== lec-2 (32 kDa GBP) in Caenorhabditis elegans ==

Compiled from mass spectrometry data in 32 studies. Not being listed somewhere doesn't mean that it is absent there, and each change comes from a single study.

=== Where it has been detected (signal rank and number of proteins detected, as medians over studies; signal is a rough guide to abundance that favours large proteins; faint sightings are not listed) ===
whole worm [rank 87 of 1400 (1 study)]
whole animal [rank 170 of 4300 (5 studies, 120 to 260)]
whole organism [rank 160 of 3800 (7 studies, 110 to 420)]
dauer larva [rank 140 of 3100 (1 study)]
whole body [rank 180 of 1800 (7 studies, 80 to 550)]
young adult [rank 240 of 3000 (4 studies, 47 to 350)]
adult worm [rank 200 of 2100 (1 study)]
L4 larva [rank 210 of 1700 (1 study)]
larva [rank 420 of 3300 (1 study)]
whole body (Caenorhabditis elegans with Salmonella enterica) [rank 170 of 320 (1 study)]
gonad [rank 860 of 2500 (1 study)]
germline [rank 500 of 720 (1 study)]

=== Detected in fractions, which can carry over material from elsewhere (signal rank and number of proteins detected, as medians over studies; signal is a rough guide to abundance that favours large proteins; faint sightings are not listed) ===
whole animal, polysomes [rank 57 of 2900 (1 study)]
whole-animal lysate, soluble fraction [rank 110 of 4000 (1 study)]
whole animal, insoluble fraction [rank 120 of 3900 (1 study)]
whole-animal lysate, insoluble fraction [rank 120 of 2700 (1 study)]

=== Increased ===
adult day 10 vs adult day 1 [single whole adult Caenorhabditis elegans worms]: 2.5x (n=10)
adult day 5 vs adult day 1 [single whole adult Caenorhabditis elegans worms]: 1.7x (n=11)
UV-B (60 mJ/cm2, 6 h) vs mock treatment [whole L1 larvae of Caenorhabditis elegans (wild type N2)]: 2.2x (n=5)
UV-B (60 mJ/cm2, 6 h) vs mock treatment [whole L1 larvae of Caenorhabditis elegans lin-52(n771) mutants]: 1.9x (n=5)
day 6 vs day 0, wild type [insoluble protein aggregates from Caenorhabditis elegans]: 1.7x (n=3)
day 15 vs day 1 of adulthood, wild type [whole adult C. elegans worms]: 1.6x (n=4)
adult day 12 vs adult day 2, both control RNAi [whole adult Caenorhabditis elegans worms fed E. coli HT115]: 2.1x (n=5)
200 µg/mL silica nanoparticles vs water mock control [whole 4-day-old adult Caenorhabditis elegans EG1285 unc-47p::GFP GABAergic reporter worms]: 2x (n=6)
metformin (100 mM) vs untreated, in wild-type worms [whole wild-type Caenorhabditis elegans worms grown on E. coli]: 1.5x (n=3)
cisplatin (300 ug/ml, 6 h) vs untreated [1-day-old adult Caenorhabditis elegans wild-type worms]: 1.4x (n=4)

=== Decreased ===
L3 larvae (exiting dauer) vs dauer larvae [whole daf-2(e1370) mutant Caenorhabditis elegans larvae]: 3.5x (n=3)

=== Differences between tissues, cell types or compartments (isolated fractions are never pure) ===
gonad vs intestine, single-worm tissue [Caenorhabditis elegans]: 6.6x higher (n=6)